## Saccharomyces cerevisiae FMP30, N-acyl-phosphatidylethanolamine-hydrolyzing phospholipase D, mitochondrial [Q02883]

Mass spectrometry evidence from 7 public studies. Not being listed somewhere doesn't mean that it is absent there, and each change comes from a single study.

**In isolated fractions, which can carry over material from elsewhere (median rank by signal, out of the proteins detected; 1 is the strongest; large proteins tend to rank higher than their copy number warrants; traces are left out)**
cultured cells, 78,000 g pellet | no. 620 of 2800 (1 study)
cultured cells, 3,000 g pellet | no. 1000 of 3900 (1 study)

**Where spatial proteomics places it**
mitochondrion | yeast cells

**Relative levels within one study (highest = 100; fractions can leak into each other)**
fractions of cultured cells: 3,000 g pellet 100, 78,000 g pellet 95, 1,000 g pellet 79, 24,000 g pellet 43, down to 6,000 g pellet 32

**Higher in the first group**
oleate vs glucose as carbon source [whole cells of Saccharomyces cerevisiae strain BY4741]: 1.8-fold (n=4)

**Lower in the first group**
nitrogen limitation (C/N 30) vs carbon limitation [Saccharomyces cerevisiae chemostat cultures at dilution rate 0.2 per hour]: 1.6-fold (n=2)
nitrogen limitation (C/N 50) vs carbon limitation [Saccharomyces cerevisiae chemostat cultures at dilution rate 0.2 per hour]: 2-fold (n=2)
nitrogen limitation (C/N 115) vs carbon limitation [Saccharomyces cerevisiae chemostat cultures at dilution rate 0.2 per hour]: 2.1-fold (n=2)
atg13 pho81 double deletion vs wild type, both under phosphate starvation [Saccharomyces cerevisiae W303-derived yeast cells]: quantified only in WT phosphate-starved (n=3)
prior heat shock vs no heat shock, 1 h glucose starvation [haploid Saccharomyces cerevisiae cells grown in SCD medium]: 2.2-fold (n=4)

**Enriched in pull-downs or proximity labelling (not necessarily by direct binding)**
Psd1-His vs untagged wild type [Psd1-His containing complexes from mitochondria of Saccharomyces cerevisiae]: 8.4-fold (n=4)
intermembrane space APEX vs no APEX, wild type [streptavidin pull-downs of biotinylated proteins from isolated mitochondria of Saccharomyces cerevisiae]: quantified only in WT IMS-APEX (n=4)